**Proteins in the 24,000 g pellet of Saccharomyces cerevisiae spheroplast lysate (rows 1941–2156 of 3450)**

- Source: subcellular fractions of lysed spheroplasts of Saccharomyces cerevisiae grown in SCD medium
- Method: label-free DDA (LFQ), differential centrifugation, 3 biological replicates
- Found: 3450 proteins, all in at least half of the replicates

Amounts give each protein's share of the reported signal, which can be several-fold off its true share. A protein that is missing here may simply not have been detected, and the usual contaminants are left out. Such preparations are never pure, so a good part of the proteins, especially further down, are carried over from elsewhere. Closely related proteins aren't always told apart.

Rank	Gene	Protein name	Abundance (ppm)	Found in
1941	FLC3	Putative flavin carrier protein 3	31	3/3
1942	SNF5	SWI/SNF chromatin-remodeling complex subunit SNF5	31	3/3
1943	LDH1	Lipid droplet hydrolase 1	31	3/3
1944	TAF3	Transcription initiation factor TFIID subunit 3	31	3/3
1945	YPL245W	Uncharacterized protein YPL245W	31	3/3
1946	SPC2	Signal peptidase complex subunit 2	31	3/3
1947	PTK2	Serine/threonine-protein kinase PTK2/STK2	31	3/3
1948	HSE1	Class E vacuolar protein-sorting machinery protein HSE1	31	3/3
1949	STF2	ATPase-stabilizing factor 15 kDa protein	31	3/3
1950	BUD6	Bud site selection protein 6	31	3/3
1951	SWC4	SWR1-complex protein 4	31	3/3
1952	VTC2	Vacuolar transporter chaperone complex subunit 2	31	3/3
1953	SNU71	U1 small nuclear ribonucleoprotein component SNU71	31	3/3
1954	MAK3	N-alpha-acetyltransferase 30	31	3/3
1955	MOT3	Transcriptional activator/repressor MOT3	31	3/3
1956	BCK1	Serine/threonine-protein kinase BCK1/SLK1/SSP31	31	3/3
1957	TFB4	General transcription and DNA repair factor IIH subunit TFB4	30	3/3
1958	KAP104	Importin subunit beta-2	30	3/3
1959	LEC1	PX domain-containing protein LEC1	30	3/3
1960	YHI9	Uncharacterized isomerase YHI9	30	3/3
1961	YCR090C	UPF0587 protein YCR090C	30	3/3
1962	YBR085C-A	Uncharacterized protein YBR085C-A	30	3/3
1963	APL1	AP-2 complex subunit beta	30	3/3
1964	YLR108C	BTB/POZ domain-containing protein YLR108C	30	3/3
1965	NHP10	Non-histone protein 10	30	3/3
1966	PHO3	Constitutive acid phosphatase	30	3/3
1967	PHO85	Cyclin-dependent protein kinase PHO85	30	3/3
1968	CEP3	Centromere DNA-binding protein complex CBF3 subunit B	30	3/3
1969	IGO2	mRNA stability protein IGO2	30	3/3
1970	INP52	Polyphosphatidylinositol phosphatase INP52	30	3/3
1971	YPQ1	Vacuolar lysine transporter YPQ1	30	3/3
1972	SSL2	General transcription and DNA repair factor IIH helicase/translocase subunit XPB/SSL2	30	3/3
1973	MET18	DNA repair/transcription protein MET18/MMS19	30	3/3
1974	LAC1	Ceramide synthase LAC1	30	3/3
1975	ENT1	Epsin-1	30	3/3
1976	POP6	Ribonucleases P/MRP protein subunit POP6	30	3/3
1977	RSR1	Ras-related protein RSR1	30	3/3
1978	YGL082W	Uncharacterized protein YGL082W	30	3/3
1979	YPT10	GTP-binding protein YPT10	30	3/3
1980	PBS2	MAP kinase kinase PBS2	30	3/3
1981	UBP2	Ubiquitin carboxyl-terminal hydrolase 2	30	3/3
1982	YJL206C	Putative transcriptional regulatory protein YJL206C	30	2/3
1983	FKH2	Fork head protein homolog 2	30	3/3
1984	ANR2	Uncharacterized protein ANR2	30	3/3
1985	FRE1	Ferric/cupric reductase transmembrane component 1	30	3/3
1986	DAP2	Dipeptidyl aminopeptidase B	30	3/3
1987	MYO3	Myosin-3	30	3/3
1988	DFG5	Mannan endo-1,6-alpha-mannosidase DFG5	30	3/3
1989	ENT4	Epsin-4	30	3/3
1990	SPA2	Protein SPA2	30	3/3
1991	EAF1	Chromatin modification-related protein EAF1	29	3/3
1992	SEC3	Exocyst complex component SEC3	29	3/3
1993	IRC24	Benzil reductase ((S)-benzoin forming) IRC24	29	3/3
1994	CAF120	CCR4-NOT transcriptional complex subunit CAF120	29	3/3
1995	TTI1	TEL2-interacting protein 1	29	3/3
1996	YMD8	Putative nucleotide-sugar transporter YMD8	29	3/3
1997	HAM1	Inosine triphosphate pyrophosphatase	29	3/3
1998	TAN1	tRNA acetyltransferase TAN1	29	3/3
1999	TPK2	cAMP-dependent protein kinase type 2	29	3/3
2000	YHR112C	Uncharacterized trans-sulfuration enzyme YHR112C	29	3/3
2001	VPS24	Vacuolar protein-sorting-associated protein 24	29	3/3
2002	GMH1	Protein GMH1	29	3/3
2003	TSC3	Serine palmitoyltransferase-regulating protein TSC3	29	3/3
2004	HNM1	Choline transporter	29	3/3
2005	SIF2	SIR4-interacting protein SIF2	29	3/3
2006	CEX1	Cytoplasmic export protein 1	29	3/3
2007	HRT1	RING-box protein HRT1	29	3/3
2008	INO2	Protein INO2	29	3/3
2009	EMC3	ER membrane protein complex subunit 3	29	3/3
2010	NST1	Stress response protein NST1	29	3/3
2011	DOT6	Transcriptional regulatory protein DOT6	29	3/3
2012	YMR027W	Damage-control phosphatase YMR027W	29	3/3
2013	PAN6	Pantoate--beta-alanine ligase	29	3/3
2014	REF2	RNA end formation protein 2	29	3/3
2015	HTL1	High temperature lethal protein 1	29	3/3
2016	ALG12	Dol-P-Man:Man(7)GlcNAc(2)-PP-Dol alpha-1,6-mannosyltransferase	29	3/3
2017	YHC1	U1 small nuclear ribonucleoprotein C	29	3/3
2018	YNL058C	Vacuolar membrane protein YNL058C	29	3/3
2019	SPC29	Spindle pole component 29	29	3/3
2020	TOF2	Topoisomerase 1-associated factor 2	29	3/3
2021	UTR1	NAD(+) kinase	29	3/3
2022	NSE5	Non-structural maintenance of chromosome element 5	29	3/3
2023	YCS4	Condensin complex subunit 1	29	3/3
2024	AKR2	Probable palmitoyltransferase AKR2	29	3/3
2025	GPI16	GPI transamidase component GPI16	29	3/3
2026	CTK1	CTD kinase subunit alpha	29	3/3
2027	SLI1	N-acetyltransferase SLI1	29	3/3
2028	LCB3	Dihydrosphingosine 1-phosphate phosphatase LCB3	29	3/3
2029	ORC1	Origin recognition complex subunit 1	29	3/3
2030	ALT1	Alanine aminotransferase, mitochondrial	29	2/3
2031	PDX1	Pyruvate dehydrogenase complex protein X component, mitochondrial	29	2/3
2032	INO80	Chromatin-remodeling ATPase INO80	29	3/3
2033	ARF3	ADP-ribosylation factor 3	29	3/3
2034	MCR1	NADH-cytochrome b5 reductase 2	29	3/3
2035	OPY2	Protein OPY2	29	3/3
2036	NSE4	Non-structural maintenance of chromosome element 4	29	3/3
2037	MKC7	Aspartic proteinase MKC7	28	3/3
2038	ATG26	Sterol 3-beta-glucosyltransferase	28	3/3
2039	RTT106	Histone chaperone RTT106	28	3/3
2040	TGL1	Sterol esterase TGL1	28	3/3
2041	CSE2	Mediator of RNA polymerase II transcription subunit 9	28	3/3
2042	MET22	3'(2'),5'-bisphosphate nucleotidase	28	3/3
2043	YIP1	Protein transport protein YIP1	28	3/3
2044	IRC21	Increased recombination centers protein 21	28	3/3
2045	MEP2	Ammonium transporter MEP2	28	3/3
2046	TCA17	TRAPP-associated protein TCA17	28	3/3
2047	RTC1	Restriction of telomere capping protein 1	28	3/3
2048	MLP2	Protein MLP2	28	3/3
2049	TAH18	NADPH-dependent diflavin oxidoreductase 1	28	3/3
2050	RTT107	Regulator of Ty1 transposition protein 107	28	3/3
2051	SWI1	SWI/SNF chromatin-remodeling complex subunit SWI1	28	3/3
2052	ABD1	mRNA cap guanine-N(7) methyltransferase	28	3/3
2053	RXT3	Transcriptional regulatory protein RXT3	28	3/3
2054	GRC3	Polynucleotide 5'-hydroxyl-kinase GRC3	28	3/3
2055	NCE103	Carbonic anhydrase	28	3/3
2056	KTR5	Probable mannosyltransferase KTR5	28	3/3
2057	PDR15	ATP-dependent permease PDR15	28	3/3
2058	PRR1	Serine/threonine-protein kinase PRR1	28	3/3
2059	STR3	Cystathionine beta-lyase	28	3/3
2060	BNI1	Protein BNI1	28	3/3
2061	RBS1	RNA-binding suppressor of PAS kinase protein 1	28	3/3
2062	CUE1	Coupling of ubiquitin conjugation to ER degradation protein 1	28	3/3
2063	ISC1	Inositol phosphosphingolipids phospholipase C	28	3/3
2064	TFC7	Transcription factor tau 55 kDa subunit	28	3/3
2065	SEC6	Exocyst complex component SEC6	28	3/3
2066	MAK10	N-alpha-acetyltransferase 35, NatC auxiliary subunit	27	3/3
2067	SLX9	Ribosome biogenesis protein SLX9	27	3/3
2068	CCH1	Calcium-channel protein CCH1	27	3/3
2069	RTG1	Retrograde regulation protein 1	27	3/3
2070	SPE2	S-adenosylmethionine decarboxylase proenzyme	27	3/3
2071	TPO1	Polyamine transporter 1	27	3/3
2072	PAP2	Poly(A) RNA polymerase protein 2	27	3/3
2073	OSH2	Oxysterol-binding protein homolog 2	27	3/3
2074	FPS1	Glycerol uptake/efflux facilitator protein	27	3/3
2075	BCH1	Protein BCH1	27	3/3
2076	PEA2	Protein PEA2	27	3/3
2077	THP2	THO complex subunit THP2	27	3/3
2078	NSG1	Protein NSG1	27	3/3
2079	SGF29	SAGA complex subunit SGF29	27	3/3
2080	SMC2	Structural maintenance of chromosomes protein 2	27	3/3
2081	CYR1	Adenylate cyclase	27	3/3
2082	SDS24	Protein SDS24	27	3/3
2083	BNI5	Bud neck protein 5	27	3/3
2084	ALG9	Alpha-1,2-mannosyltransferase ALG9	27	3/3
2085	EBS1	Nonsense-mediated mRNA decay factor EBS1	27	3/3
2086	MAM3	Protein MAM3	27	3/3
2087	YCR051W	Ankyrin repeat-containing protein YCR051W	27	3/3
2088	SLY41	Uncharacterized transporter SLY41	27	3/3
2089	PRP40	Pre-mRNA-processing protein PRP40	27	3/3
2090	INP54	Phosphatidylinositol 4,5-bisphosphate 5-phosphatase INP54	27	3/3
2091	ALY2	Arrestin-related trafficking adapter 3	27	3/3
2092	MCM1	Pheromone receptor transcription factor	27	2/3
2093	SMX3	Small nuclear ribonucleoprotein F	27	3/3
2094	ALE1	Lysophospholipid acyltransferase	27	3/3
2095	KIN4	Serine/threonine-protein kinase KIN4	27	3/3
2096	TFC6	Transcription factor tau 91 kDa subunit	27	3/3
2097	SKO1	CRE-binding bZIP protein SKO1	27	3/3
2098	ZRT3	Zinc-regulated transporter 3	27	3/3
2099	PDR1	Transcription factor PDR1	27	3/3
2100	DJP1	DnaJ-like protein 1	27	3/3
2101	HLJ1	Protein HLJ1	27	3/3
2102	PPH21	Serine/threonine-protein phosphatase PP2A-1 catalytic subunit	27	3/3
2103	SDH7	Succinate dehydrogenase assembly factor 3, mitochondrial	27	2/3
2104	KIP3	Kinesin-like protein KIP3	27	3/3
2105	COS1/COS3/COS2	Protein COS1	26	3/3
2106	UBP8	Ubiquitin carboxyl-terminal hydrolase 8	26	3/3
2107	PUS1	tRNA pseudouridine synthase 1	26	3/3
2108	YNL193W	Uncharacterized protein YNL193W	26	3/3
2109	SCH9	Serine/threonine-protein kinase SCH9	26	3/3
2110	NSG2	Protein NSG2	26	3/3
2111	TES1	Peroxisomal acyl-coenzyme A thioester hydrolase 1	26	3/3
2112	SPP41	Protein SPP41	26	3/3
2113	DCP2	m7GpppN-mRNA hydrolase	26	3/3
2114	NSL1	Kinetochore-associated protein NSL1	26	3/3
2115	STB3	Protein STB3	26	3/3
2116	PDE2	3',5'-cyclic-nucleotide phosphodiesterase 2	26	3/3
2117	SWR1	Helicase SWR1	26	3/3
2118	ORM2	Protein ORM2	26	3/3
2119	HDA2	HDA1 complex subunit 2	26	3/3
2120	PRM8/PRM9	Pheromone-regulated membrane protein 8	26	3/3
2121	MHP1	MAP-homologous protein 1	26	3/3
2122	SPT20	SAGA complex subunit SPT20	26	3/3
2123	SPT8	SAGA complex subunit SPT8	26	3/3
2124	PEX13	Peroxisomal membrane protein PEX13	26	3/3
2125	DOS2	Protein DOS2	26	3/3
2126	YTA6	Probable 26S proteasome subunit YTA6	26	3/3
2127	LOA1	Lysophosphatidic acid:oleoyl-CoA acyltransferase 1	26	3/3
2128	APE1	Vacuolar aminopeptidase 1	26	3/3
2129	DRN1	CWF19-like protein DRN1	26	3/3
2130	CSE1	Importin alpha re-exporter	26	3/3
2131	PFS2	Polyadenylation factor subunit 2	26	3/3
2132	VMA16	V-type proton ATPase subunit c''	26	3/3
2133	RPO41	DNA-directed RNA polymerase, mitochondrial	26	2/3
2134	NUP2	Nucleoporin NUP2	26	3/3
2135	NSE1	Non-structural maintenance of chromosomes element 1	26	3/3
2136	BPL1	Biotin--protein ligase	26	3/3
2137	BNI4	Protein BNI4	25	3/3
2138	KAE1	tRNA N6-adenosine threonylcarbamoyltransferase	25	3/3
2139	PRP42	U1 small nuclear ribonucleoprotein component PRP42	25	3/3
2140	APS3	AP-3 complex subunit sigma	25	3/3
2141	APL6	AP-3 complex subunit beta	25	3/3
2142	APM4	AP-2 complex subunit mu	25	3/3
2143	BRR1	Pre-mRNA-splicing factor BRR1	25	3/3
2144	MED6	Mediator of RNA polymerase II transcription subunit 6	25	3/3
2145	MCM5	Minichromosome maintenance protein 5	25	3/3
2146	YDR239C	Uncharacterized protein YDR239C	25	3/3
2147	MMS2	Ubiquitin-conjugating enzyme variant MMS2	25	3/3
2148	GPI17	GPI transamidase component GPI17	25	3/3
2149	DYN2	Dynein light chain 1, cytoplasmic	25	3/3
2150	PUT4	Proline-specific permease	25	3/3
2151	MED11	Mediator of RNA polymerase II transcription subunit 11	25	3/3
2152	YAP1801	Clathrin coat assembly protein AP180A	25	3/3
2153	TSR2	Pre-rRNA-processing protein TSR2	25	3/3
2154	ABP140	tRNA(Thr) (cytosine(32)-N(3))-methyltransferase	25	3/3
2155	HAT1	Histone acetyltransferase type B catalytic subunit	25	3/3
2156	SDS22	Protein phosphatase 1 regulatory subunit SDS22	25	3/3